# Glycineamide ribonucleotide

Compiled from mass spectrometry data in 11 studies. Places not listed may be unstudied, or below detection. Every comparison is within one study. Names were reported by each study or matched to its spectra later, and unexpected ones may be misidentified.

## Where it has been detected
  K562 cells (Homo sapiens)  4 studies
  UOK262 cells (Homo sapiens)  1 study
  prostate tumor xenograft (Homo sapiens with Mus musculus)  1 study
  SEM cells from CNS (Homo sapiens)  1 study
  kidney (Mus musculus)  1 study
  liver (Mus musculus)  1 study
  choroid plexus (Mus musculus)  1 study
  fetal brain (Mus musculus)  1 study
  fetal heart (Mus musculus)  1 study
  fetal liver (Mus musculus)  1 study
  MEL cells (Mus musculus)  1 study
  cultured cells (Saccharomyces cerevisiae)  1 study

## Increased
  100 nM folic acid vs 2,000 nM folic acid (6 days) [human K562 cells cultured in RPMI]: 3.6-fold (n=4)
  100 nM vs 2,000 nM folic acid, vehicle [human K562 cells]: 2.2-fold (n=3)
  100 nM folic acid vs 2000 nM folic acid [human K562 cells]: 10-fold (n=3)
  SHIN1 (1.25 uM, 48 h) vs vehicle, both in 2000 nM folic acid [human K562 cells]: 15-fold (n=3)
  100 nM vs 2000 nM folic acid for 48 h [human K562 cells]: 3-fold (n=3)
  50 nM vs 2000 nM folic acid for 48 h [human K562 cells]: 6.3-fold (n=3)
  20 nM vs 2000 nM folic acid for 48 h [human K562 cells]: 8.5-fold (n=3)
  0 nM vs 2000 nM folic acid for 48 h [human K562 cells]: 13-fold (n=3)
  100 nM folic acid for 1 day vs 2,000 nM folic acid [human K562 cells]: 2.2-fold (n=4)
  100 nM folic acid for 4 days vs 2,000 nM folic acid [human K562 cells]: 11-fold (n=4)
  100 nM folic acid for 8 days vs 2,000 nM folic acid [human K562 cells]: 14-fold (n=3)
  100 nM vs 2000 nM folic acid for 6 days, both with vehicle [human K562 cells]: 3.7-fold (n=4)
  GF109203X (5 µM, 6 days) vs vehicle, both in 2000 nM folic acid [human K562 cells]: 1.9-fold (n=4)
  100 nM folic acid vs 2000 nM folic acid, both with vehicle [mouse erythroleukemia (MEL) cells]: 2.6-fold (n=3)
  SHIN1 (1.25 uM) vs vehicle, both in 2000 nM folic acid [mouse erythroleukemia (MEL) cells]: 4.1-fold (n=3)
  100 nM folic acid for 1 day vs 2,000 nM folic acid [mouse erythroleukemia (MEL) cells in culture]: 1.7-fold (n=4)
  100 nM folic acid for 2 days vs 2,000 nM folic acid [mouse erythroleukemia (MEL) cells in culture]: 4.3-fold (n=4)
  100 nM folic acid for 4 days vs 2,000 nM folic acid [mouse erythroleukemia (MEL) cells in culture]: 3.9-fold (n=4)
  100 nM folic acid for 6 days vs 2,000 nM folic acid [mouse erythroleukemia (MEL) cells in culture]: 4.4-fold (n=3)
  100 nM folic acid for 8 days vs 2,000 nM folic acid [mouse erythroleukemia (MEL) cells in culture]: 4.5-fold (n=3)
  100 nM vs 2000 nM folic acid, both with vehicle [mouse erythroleukemia (MEL) cells]: quantified only in 100 nM FA (n=4)

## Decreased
  inosine vs vehicle, in 2,000 nM folic acid [human K562 cells]: quantified only in high folate (n=3)
  inosine vs vehicle, both in 2,000 nM folic acid [mouse erythroleukemia (MEL) cells]: quantified only in high folate (n=3)
  inosine vs vehicle, both in 100 nM folic acid [mouse erythroleukemia (MEL) cells]: quantified only in low folate (n=3)
  AICAR (500 nM) vs vehicle, both in 2000 nM folic acid [mouse erythroleukemia (MEL) cells]: quantified only in Normal folate (n=3)
  GF109203X vs vehicle, both at 100 nM folic acid [mouse erythroleukemia (MEL) cells]: 5.8-fold (n=4)

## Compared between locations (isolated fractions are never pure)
  CNS vs spleen, on copper replete diet [Homo sapiens]: 98-fold higher (n=6)